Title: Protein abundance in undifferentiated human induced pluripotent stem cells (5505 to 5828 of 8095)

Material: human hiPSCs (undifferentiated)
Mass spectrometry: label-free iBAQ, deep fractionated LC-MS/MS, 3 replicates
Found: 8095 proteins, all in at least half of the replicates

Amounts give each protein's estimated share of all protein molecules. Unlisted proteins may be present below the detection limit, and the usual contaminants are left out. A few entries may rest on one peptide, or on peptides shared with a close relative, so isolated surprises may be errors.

rank,symbol,description,amount (ppm),seen_in
5505,SYT7,Synaptotagmin-7,3.1,3/3
5506,RNF185,E3 ubiquitin-protein ligase RNF185,3.1,3/3
5507,MYO19,Unconventional myosin-XIX,3.1,3/3
5508,JTB,Protein JTB,3.1,3/3
5509,CNMD,Leukocyte cell-derived chemotaxin 1,3.1,3/3
5510,WDR89,WD repeat-containing protein 89,3.1,3/3
5511,WDSUB1,"WD repeat, SAM and U-box domain-containing protein 1",3.1,2/3
5512,BRAF,Serine/threonine-protein kinase B-raf,3.1,3/3
5513,CMC2,COX assembly mitochondrial protein 2 homolog,3.1,2/3
5514,AGAP1,"Arf-GAP with GTPase, ANK repeat and PH domain-containing protein 1",3.1,3/3
5515,GTF2H4,General transcription factor IIH subunit 4,3.1,2/3
5516,ATP9A,Probable phospholipid-transporting ATPase IIA,3.1,3/3
5517,ARHGAP4,Rho GTPase-activating protein 4,3.1,3/3
5518,CYHR1,Cysteine and histidine-rich protein 1,3.1,3/3
5519,TEFM,"Transcription elongation factor, mitochondrial",3.1,3/3
5520,UBE2J1,Ubiquitin-conjugating enzyme E2 J1,3.1,3/3
5521,EOGT,EGF domain-specific O-linked N-acetylglucosamine transferase,3.1,3/3
5522,ARL6IP4,ADP-ribosylation factor-like protein 6-interacting protein 4,3.1,3/3
5523,LGALS3,Galectin-3,3.1,3/3
5524,BRD7,Bromodomain-containing protein 7,3.1,3/3
5525,FBN3,Fibrillin-3,3.1,3/3
5526,TBCEL,Tubulin-specific chaperone cofactor E-like protein,3.1,3/3
5527,PSD3,PH and SEC7 domain-containing protein 3,3.1,3/3
5528,FSAF1,40S small subunit processome assembly factor 1,3.1,3/3
5529,STK11IP,Serine/threonine-protein kinase 11-interacting protein,3.1,3/3
5530,PARL,"Presenilin-associated rhomboid-like protein, mitochondrial",3.1,3/3
5531,RHBDD1,Rhomboid-related protein 4,3.1,2/3
5532,SYNJ2,Synaptojanin-2,3.1,3/3
5533,SHC2,SHC-transforming protein 2,3.1,3/3
5534,ASAP2,"Arf-GAP with SH3 domain, ANK repeat and PH domain-containing protein 2",3,3/3
5535,NR2C2AP,Nuclear receptor 2C2-associated protein,3,3/3
5536,CCNT1,Cyclin-T1,3,3/3
5537,CTTNBP2,Cortactin-binding protein 2,3,3/3
5538,RIMS3,Regulating synaptic membrane exocytosis protein 3,3,3/3
5539,SMG5,Nonsense-mediated mRNA decay factor SMG5,3,3/3
5540,C2orf49,Ashwin,3,3/3
5541,IKBKB,Inhibitor of nuclear factor kappa-B kinase subunit beta,3,3/3
5542,ACTMAP,Actin maturation protease,3,3/3
5543,GPD1L,Glycerol-3-phosphate dehydrogenase 1-like protein,3,3/3
5544,TSPYL5,Testis-specific Y-encoded-like protein 5,3,3/3
5545,DCBLD2,"Discoidin, CUB and LCCL domain-containing protein 2",3,3/3
5546,GAMT,Guanidinoacetate N-methyltransferase,3,3/3
5547,RIMKLB,Beta-citrylglutamate synthase B,3,3/3
5548,NRP1,Neuropilin-1,3,3/3
5549,RAPGEF6,Rap guanine nucleotide exchange factor 6,3,3/3
5550,SLC38A9,Neutral amino acid transporter 9,3,3/3
5551,SIX5,Homeobox protein SIX5,3,3/3
5552,ARLN,Sarcoplasmic/endoplasmic reticulum calcium ATPase regulator ARLN,3,3/3
5553,MZT2B,Mitotic-spindle organizing protein 2B,3,3/3
5554,BORCS5,BLOC-1-related complex subunit 5,3,3/3
5555,LMBRD1,Lysosomal cobalamin transport escort protein LMBD1,3,3/3
5556,BTN2A1,Butyrophilin subfamily 2 member A1,3,3/3
5557,C5orf22,UPF0489 protein C5orf22,3,3/3
5558,RWDD4,RWD domain-containing protein 4,3,3/3
5559,FKRP,Ribitol 5-phosphate transferase FKRP,3,3/3
5560,TTC9B,Tetratricopeptide repeat protein 9B,3,2/3
5561,ZNF460,Zinc finger protein 460,3,3/3
5562,SDE2,Splicing regulator SDE2,3,3/3
5563,ACTR1B,Beta-centractin,3,3/3
5564,COA1,Cytochrome c oxidase assembly factor 1 homolog,3,3/3
5565,SUV39H1,Histone-lysine N-methyltransferase SUV39H1,3,3/3
5566,STX2,Syntaxin-2,3,3/3
5567,LRRC42,Leucine-rich repeat-containing protein 42,3,3/3
5568,RHOH,Rho-related GTP-binding protein RhoH,3,3/3
5569,YIF1A,Protein YIF1A,3,3/3
5570,ALDH1A2,Retinal dehydrogenase 2,3,3/3
5571,GPBP1,Vasculin,2.9,3/3
5572,BACH1,Transcription regulator protein BACH1,2.9,3/3
5573,NSL1,Kinetochore-associated protein NSL1 homolog,2.9,3/3
5574,SLC25A15,Mitochondrial ornithine transporter 1,2.9,3/3
5575,ZNF608,Zinc finger protein 608,2.9,3/3
5576,LIMK1,LIM domain kinase 1,2.9,3/3
5577,SLC37A4,Glucose-6-phosphate exchanger SLC37A4,2.9,3/3
5578,ERBIN,Erbin,2.9,3/3
5579,ZSWIM8,Zinc finger SWIM domain-containing protein 8,2.9,3/3
5580,ATG2A,Autophagy-related protein 2 homolog A,2.9,3/3
5581,INPP5A,Inositol polyphosphate-5-phosphatase A,2.9,3/3
5582,KBTBD7,Kelch repeat and BTB domain-containing protein 7,2.9,3/3
5583,PTAR1,Protein prenyltransferase alpha subunit repeat-containing protein 1,2.9,3/3
5584,TMX4,Thioredoxin-related transmembrane protein 4,2.9,3/3
5585,USP25,Ubiquitin carboxyl-terminal hydrolase 25,2.9,3/3
5586,PEX16,Peroxisomal membrane protein PEX16,2.9,3/3
5587,GNG10,Guanine nucleotide-binding protein G(I)/G(S)/G(O) subunit gamma-10,2.9,3/3
5588,ALG3,"Dol-P-Man:Man(5)GlcNAc(2)-PP-Dol alpha-1,3-mannosyltransferase",2.9,3/3
5589,ODC1,Ornithine decarboxylase,2.9,3/3
5590,WWC2,Protein WWC2,2.9,3/3
5591,ZNF592,Zinc finger protein 592,2.9,3/3
5592,TAF1C,TATA box-binding protein-associated factor RNA polymerase I subunit C,2.9,3/3
5593,WNT8B,Protein Wnt-8b,2.9,2/3
5594,USP33,Ubiquitin carboxyl-terminal hydrolase 33,2.9,3/3
5595,MGRN1,E3 ubiquitin-protein ligase MGRN1,2.9,3/3
5596,CLCN3,H(+)/Cl(-) exchange transporter 3,2.9,3/3
5597,C3orf33,Protein C3orf33,2.9,3/3
5598,KCNH2,Voltage-gated inwardly rectifying potassium channel KCNH2,2.9,3/3
5599,OPLAH,5-oxoprolinase,2.9,3/3
5600,UGT8,2-hydroxyacylsphingosine 1-beta-galactosyltransferase,2.9,3/3
5601,NIP7,60S ribosome subunit biogenesis protein NIP7 homolog,2.9,3/3
5602,PSEN1,Presenilin-1,2.9,3/3
5603,RCCD1,RCC1 domain-containing protein 1,2.9,3/3
5604,AHDC1,Transcription factor Gibbin,2.9,3/3
5605,MPLKIP,M-phase-specific PLK1-interacting protein,2.9,3/3
5606,CHKA,Choline kinase alpha,2.9,3/3
5607,ATP2B4,Plasma membrane calcium-transporting ATPase 4,2.9,3/3
5608,OXR1,Oxidation resistance protein 1,2.9,2/3
5609,RAB31,Ras-related protein Rab-31,2.9,2/3
5610,ERGIC2,Endoplasmic reticulum-Golgi intermediate compartment protein 2,2.9,3/3
5611,KMT2B,Histone-lysine N-methyltransferase 2B,2.9,3/3
5612,RBM38,RNA-binding protein 38,2.9,3/3
5613,RABIF,Guanine nucleotide exchange factor MSS4,2.9,3/3
5614,ZBTB21,Zinc finger and BTB domain-containing protein 21,2.8,3/3
5615,GTPBP8,GTP-binding protein 8,2.8,2/3
5616,SORBS3,Vinexin,2.8,3/3
5617,HAUS8,HAUS augmin-like complex subunit 8,2.8,3/3
5618,SLAIN1,SLAIN motif-containing protein 1,2.8,3/3
5619,RIMOC1,RAB7A-interacting MON1-CCZ1 complex subunit 1,2.8,3/3
5620,PDE4B,"3',5'-cyclic-AMP phosphodiesterase 4B",2.8,3/3
5621,DCAF10,DDB1- and CUL4-associated factor 10,2.8,3/3
5622,CAMLG,Guided entry of tail-anchored proteins factor CAMLG,2.8,2/3
5623,NFX1,Transcriptional repressor NF-X1,2.8,3/3
5624,P3H3,Prolyl 3-hydroxylase 3,2.8,3/3
5625,EI24,Etoposide-induced protein 2.4 homolog,2.8,2/3
5626,TMEM63B,Mechanosensitive cation channel TMEM63B,2.8,3/3
5627,TCN2,Transcobalamin-2,2.8,3/3
5628,CLK2,Dual specificity protein kinase CLK2,2.8,3/3
5629,HIVEP1,Zinc finger protein 40,2.8,2/3
5630,DGKD,Diacylglycerol kinase delta,2.8,2/3
5631,SENP1,Sentrin-specific protease 1,2.8,3/3
5632,TRAPPC13,Trafficking protein particle complex subunit 13,2.8,3/3
5633,MAN1A2,"Mannosyl-oligosaccharide 1,2-alpha-mannosidase IB",2.8,3/3
5634,LENG8,Leukocyte receptor cluster member 8,2.8,3/3
5635,PPP1R11,E3 ubiquitin-protein ligase PPP1R11,2.8,3/3
5636,ZFC3H1,Zinc finger C3H1 domain-containing protein,2.8,3/3
5637,SYS1,Protein SYS1 homolog,2.8,3/3
5638,CENPB,Major centromere autoantigen B,2.8,3/3
5639,CNNM2,Metal transporter CNNM2,2.8,3/3
5640,URGCP,Up-regulator of cell proliferation,2.8,3/3
5641,HVCN1,Voltage-gated hydrogen channel 1,2.8,3/3
5642,OS9,Protein OS-9,2.8,3/3
5643,POLI,DNA polymerase iota,2.8,3/3
5644,TIMP1,Metalloproteinase inhibitor 1,2.8,3/3
5645,AP5S1,AP-5 complex subunit sigma-1,2.8,3/3
5646,ROGDI,Protein rogdi homolog,2.7,3/3
5647,TRABD,TraB domain-containing protein,2.7,3/3
5648,DIP2A,Disco-interacting protein 2 homolog A,2.7,3/3
5649,LSM1,U6 snRNA-associated Sm-like protein LSm1,2.7,3/3
5650,ACYP2,Acylphosphatase-2,2.7,3/3
5651,VMA22,Vacuolar ATPase assembly protein VMA22,2.7,3/3
5652,COL6A3,Collagen alpha-3(VI) chain,2.7,3/3
5653,NRXN1,Neurexin-1,2.7,3/3
5654,UFM1,Ubiquitin-fold modifier 1,2.7,3/3
5655,MVP,Major vault protein,2.7,3/3
5656,WDR37,WD repeat-containing protein 37,2.7,3/3
5657,UNK,RING finger protein unkempt homolog,2.7,3/3
5658,PLA2G15,Lysosomal phospholipase A and acyltransferase,2.7,3/3
5659,AGGF1,Angiogenic factor with G patch and FHA domains 1,2.7,3/3
5660,NAXD,ATP-dependent (S)-NAD(P)H-hydrate dehydratase,2.7,3/3
5661,MED12,Mediator of RNA polymerase II transcription subunit 12,2.7,3/3
5662,COMMD8,COMM domain-containing protein 8,2.7,3/3
5663,CDK12,Cyclin-dependent kinase 12,2.7,3/3
5664,BECN1,Beclin-1,2.7,3/3
5665,DOCK11,Dedicator of cytokinesis protein 11,2.7,3/3
5666,TASOR2,Protein TASOR 2,2.7,3/3
5667,IREB2,Iron-responsive element-binding protein 2,2.7,3/3
5668,NGFR,Tumor necrosis factor receptor superfamily member 16,2.7,3/3
5669,MPDU1,Mannose-P-dolichol utilization defect 1 protein,2.7,3/3
5670,CPNE7,Copine-7,2.7,3/3
5671,USP16,Ubiquitin carboxyl-terminal hydrolase 16,2.7,3/3
5672,RAVER2,Ribonucleoprotein PTB-binding 2,2.7,3/3
5673,AJUBA,LIM domain-containing protein ajuba,2.7,3/3
5674,ELP5,Elongator complex protein 5,2.7,3/3
5675,MEX3C,RNA-binding E3 ubiquitin-protein ligase MEX3C,2.7,3/3
5676,PHF21A,PHD finger protein 21A,2.7,3/3
5677,NEMP1,Nuclear envelope integral membrane protein 1,2.7,3/3
5678,EXOG,"Nuclease EXOG, mitochondrial",2.7,3/3
5679,MOXD1,DBH-like monooxygenase protein 1,2.7,3/3
5680,PDZD8,PDZ domain-containing protein 8,2.7,3/3
5681,CUTC,Copper homeostasis protein cutC homolog,2.7,3/3
5682,BRPF3,Bromodomain and PHD finger-containing protein 3,2.7,3/3
5683,PAFAH2,"Platelet-activating factor acetylhydrolase 2, cytoplasmic",2.7,3/3
5684,ATP11A,Phospholipid-transporting ATPase IH,2.7,3/3
5685,TFAP4,Transcription factor AP-4,2.7,3/3
5686,HSD17B8,(3R)-3-hydroxyacyl-CoA dehydrogenase,2.7,3/3
5687,NDN,Necdin,2.7,3/3
5688,CCDC138,Coiled-coil domain-containing protein 138,2.7,3/3
5689,WRN,Bifunctional 3'-5' exonuclease/ATP-dependent helicase WRN,2.7,3/3
5690,PI4K2B,Phosphatidylinositol 4-kinase type 2-beta,2.7,3/3
5691,TRPV2,Transient receptor potential cation channel subfamily V member 2,2.7,3/3
5692,ZNF771,Zinc finger protein 771,2.7,3/3
5693,LMO7,LIM domain only protein 7,2.7,3/3
5694,OSGEPL1,"tRNA N6-adenosine threonylcarbamoyltransferase, mitochondrial",2.7,3/3
5695,RAB28,Ras-related protein Rab-28,2.7,3/3
5696,SERPINI1,Neuroserpin,2.6,2/3
5697,TAF5L,TAF5-like RNA polymerase II p300/CBP-associated factor-associated factor 65 kDa subunit 5L,2.6,3/3
5698,FBXW8,F-box/WD repeat-containing protein 8,2.6,2/3
5699,ATAD5,ATPase family AAA domain-containing protein 5,2.6,3/3
5700,MRPL33,Large ribosomal subunit protein bL33m,2.6,3/3
5701,MED9,Mediator of RNA polymerase II transcription subunit 9,2.6,3/3
5702,COMMD4,COMM domain-containing protein 4,2.6,2/3
5703,LGALS8,Galectin-8,2.6,3/3
5704,MINDY3,Ubiquitin carboxyl-terminal hydrolase MINDY-3,2.6,3/3
5705,RABGAP1L,"Rab GTPase-activating protein 1-like, isoform 10",2.6,3/3
5706,RSBN1L,Lysine-specific demethylase RSBN1L,2.6,3/3
5707,MICU2,"Calcium uptake protein 2, mitochondrial",2.6,3/3
5708,KIRREL2,Kin of IRRE-like protein 2,2.6,2/3
5709,TMPPE,Transmembrane protein with metallophosphoesterase domain,2.6,3/3
5710,ARPIN,Arpin,2.6,3/3
5711,SUPT7L,STAGA complex 65 subunit gamma,2.6,3/3
5712,INTS15,Integrator complex subunit 15,2.6,3/3
5713,C1QTNF4,Complement C1q tumor necrosis factor-related protein 4,2.6,3/3
5714,SLC66A2,Solute carrier family 66 member 2,2.6,2/3
5715,PLEKHA7,Pleckstrin homology domain-containing family A member 7,2.6,3/3
5716,MTRES1,Mitochondrial transcription rescue factor 1,2.6,2/3
5717,SLC27A2,Long-chain fatty acid transport protein 2,2.6,2/3
5718,BACH2,Transcription regulator protein BACH2,2.6,3/3
5719,PDE2A,"cGMP-dependent 3',5'-cyclic phosphodiesterase",2.6,3/3
5720,PDP1,"[Pyruvate dehydrogenase [acetyl-transferring]]-phosphatase 1, mitochondrial",2.6,3/3
5721,PPP1R9B,Neurabin-2,2.6,3/3
5722,C18orf21,UPF0711 protein C18orf21,2.6,3/3
5723,GNG4,Guanine nucleotide-binding protein G(I)/G(S)/G(O) subunit gamma-4,2.6,3/3
5724,ATG4B,Cysteine protease ATG4B,2.6,3/3
5725,TRIM13,E3 ubiquitin-protein ligase TRIM13,2.6,3/3
5726,PEX13,Peroxisomal membrane protein PEX13,2.6,3/3
5727,REL,Proto-oncogene c-Rel,2.6,2/3
5728,SVIP,Small VCP/p97-interacting protein,2.6,3/3
5729,RBM42,RNA-binding protein 42,2.6,3/3
5730,DNAJC25,DnaJ homolog subfamily C member 25,2.6,2/3
5731,KANSL1,KAT8 regulatory NSL complex subunit 1,2.5,3/3
5732,ORC1,Origin recognition complex subunit 1,2.5,3/3
5733,FKBP9,Peptidyl-prolyl cis-trans isomerase FKBP9,2.5,3/3
5734,BRCA2,Breast cancer type 2 susceptibility protein,2.5,3/3
5735,ARHGAP23,Rho GTPase-activating protein 23,2.5,3/3
5736,HDAC4,Histone deacetylase 4,2.5,3/3
5737,SLC25A20,Mitochondrial carnitine/acylcarnitine carrier protein,2.5,3/3
5738,MSANTD2,Myb/SANT-like DNA-binding domain-containing protein 2,2.5,3/3
5739,FAM8A1,Protein FAM8A1,2.5,3/3
5740,CDK8,Cyclin-dependent kinase 8,2.5,3/3
5741,GFER,FAD-linked sulfhydryl oxidase ALR,2.5,3/3
5742,ZNRF2,E3 ubiquitin-protein ligase ZNRF2,2.5,3/3
5743,ZFP91,E3 ubiquitin-protein ligase ZFP91,2.5,3/3
5744,KSR1,Kinase suppressor of Ras 1,2.5,3/3
5745,CADM4,Cell adhesion molecule 4,2.5,3/3
5746,RAC3,Ras-related C3 botulinum toxin substrate 3,2.5,3/3
5747,TTC7B,Tetratricopeptide repeat protein 7B,2.5,3/3
5748,ERCC5,DNA excision repair protein ERCC-5,2.5,3/3
5749,RND3,Rho-related GTP-binding protein RhoE,2.5,3/3
5750,NUS1,Dehydrodolichyl diphosphate synthase complex subunit NUS1,2.5,3/3
5751,EVI5L,EVI5-like protein,2.5,3/3
5752,APOOL,MICOS complex subunit MIC27,2.5,2/3
5753,DOCK4,Dedicator of cytokinesis protein 4,2.5,3/3
5754,RAB5IF,GEL complex subunit OPTI,2.5,3/3
5755,SCG3,Secretogranin-3,2.5,3/3
5756,BAG4,BAG family molecular chaperone regulator 4,2.5,2/3
5757,ABAT,"4-aminobutyrate aminotransferase, mitochondrial",2.5,3/3
5758,TMEM65,Transmembrane protein 65,2.5,3/3
5759,ITPR2,"Inositol 1,4,5-trisphosphate-gated calcium channel ITPR2",2.5,3/3
5760,TMEM259,Membralin,2.5,3/3
5761,ANK1,Ankyrin-1,2.5,3/3
5762,GLT8D1,Glycosyltransferase 8 domain-containing protein 1,2.5,3/3
5763,CCDC85C,Coiled-coil domain-containing protein 85C,2.5,3/3
5764,ZCCHC10,Zinc finger CCHC domain-containing protein 10,2.5,3/3
5765,TMEM161A,Transmembrane protein 161A,2.5,2/3
5766,APOL2,Apolipoprotein L2,2.5,3/3
5767,COA5,Cytochrome c oxidase assembly factor 5,2.5,2/3
5768,ADAM9,Disintegrin and metalloproteinase domain-containing protein 9,2.5,3/3
5769,GPATCH8,G patch domain-containing protein 8,2.5,3/3
5770,PCDHGB6,Protocadherin gamma-B6,2.5,3/3
5771,RASA2,Ras GTPase-activating protein 2,2.5,3/3
5772,WWOX,WW domain-containing oxidoreductase,2.5,3/3
5773,SLC7A6,Y+L amino acid transporter 2,2.5,3/3
5774,UBAP1,Ubiquitin-associated protein 1,2.5,3/3
5775,POP5,Ribonuclease P/MRP protein subunit POP5,2.5,3/3
5776,BNIP3L,BCL2/adenovirus E1B 19 kDa protein-interacting protein 3-like,2.5,3/3
5777,MAST1,Microtubule-associated serine/threonine-protein kinase 1,2.5,3/3
5778,NELL2,Protein kinase C-binding protein NELL2,2.5,3/3
5779,THEM6,Protein THEM6,2.5,3/3
5780,GALC,Galactocerebrosidase,2.5,3/3
5781,DPH1,2-(3-amino-3-carboxypropyl)histidine synthase subunit 1,2.4,3/3
5782,SEPHS2,"Selenide, water dikinase 2",2.4,3/3
5783,STARD9,StAR-related lipid transfer protein 9,2.4,2/3
5784,PEAK1,Inactive tyrosine-protein kinase PEAK1,2.4,3/3
5785,MDGA1,MAM domain-containing glycosylphosphatidylinositol anchor protein 1,2.4,2/3
5786,BDH1,"D-beta-hydroxybutyrate dehydrogenase, mitochondrial",2.4,3/3
5787,ZC3H8,Zinc finger CCCH domain-containing protein 8,2.4,3/3
5788,LMBRD2,G-protein coupled receptor-associated protein LMBRD2,2.4,3/3
5789,TBC1D7,TBC1 domain family member 7,2.4,3/3
5790,BLOC1S1,Biogenesis of lysosome-related organelles complex 1 subunit 1,2.4,3/3
5791,KIRREL1,Kin of IRRE-like protein 1,2.4,3/3
5792,TRAF6,TNF receptor-associated factor 6,2.4,3/3
5793,OFD1,Centriole and centriolar satellite protein OFD1,2.4,3/3
5794,FECH,"Ferrochelatase, mitochondrial",2.4,3/3
5795,FBXO11,F-box only protein 11,2.4,3/3
5796,C1orf52,UPF0690 protein C1orf52,2.4,3/3
5797,ZFYVE26,Zinc finger FYVE domain-containing protein 26,2.4,3/3
5798,NPTX1,Neuronal pentraxin-1,2.4,3/3
5799,POFUT1,GDP-fucose protein O-fucosyltransferase 1,2.4,3/3
5800,SAV1,Protein salvador homolog 1,2.4,3/3
5801,EDEM3,ER degradation-enhancing alpha-mannosidase-like protein 3,2.4,3/3
5802,POMGNT2,"Protein O-linked-mannose beta-1,4-N-acetylglucosaminyltransferase 2",2.4,3/3
5803,RAB6B,Ras-related protein Rab-6B,2.4,3/3
5804,SIPA1L3,Signal-induced proliferation-associated 1-like protein 3,2.4,3/3
5805,PMS2,Mismatch repair endonuclease PMS2,2.4,3/3
5806,HACE1,E3 ubiquitin-protein ligase HACE1,2.4,3/3
5807,FER,Tyrosine-protein kinase Fer,2.4,3/3
5808,MTIF3,"Translation initiation factor IF-3, mitochondrial",2.4,3/3
5809,SCN1A,Sodium channel protein type 1 subunit alpha,2.4,3/3
5810,AGBL1,Cytosolic carboxypeptidase 4,2.4,3/3
5811,MPV17L2,Mpv17-like protein 2,2.4,3/3
5812,MTMR6,"Phosphatidylinositol-3,5-bisphosphate 3-phosphatase MTMR6",2.4,3/3
5813,MEST,Mesoderm-specific transcript homolog protein,2.4,3/3
5814,RECQL5,ATP-dependent DNA helicase Q5,2.4,2/3
5815,STARD3,StAR-related lipid transfer protein 3,2.4,3/3
5816,DIRAS2,GTP-binding protein Di-Ras2,2.4,3/3
5817,TMOD2,Tropomodulin-2,2.4,3/3
5818,FPGT,Fucose-1-phosphate guanylyltransferase,2.4,2/3
5819,DZIP3,E3 ubiquitin-protein ligase DZIP3,2.4,3/3
5820,DCAF5,DDB1- and CUL4-associated factor 5,2.4,3/3
5821,CYP46A1,Cholesterol 24-hydroxylase,2.3,2/3
5822,CP,Ceruloplasmin,2.3,2/3
5823,METTL17,"Ribosome assembly protein METTL17, mitochondrial",2.3,3/3
5824,CASP9,Caspase-9,2.3,3/3
5825,GAB1,GRB2-associated-binding protein 1,2.3,3/3
5826,TMTC4,Protein O-mannosyl-transferase TMTC4,2.3,3/3
5827,MBP,Myelin basic protein,2.3,3/3
5828,OXNAD1,Oxidoreductase NAD-binding domain-containing protein 1,2.3,3/3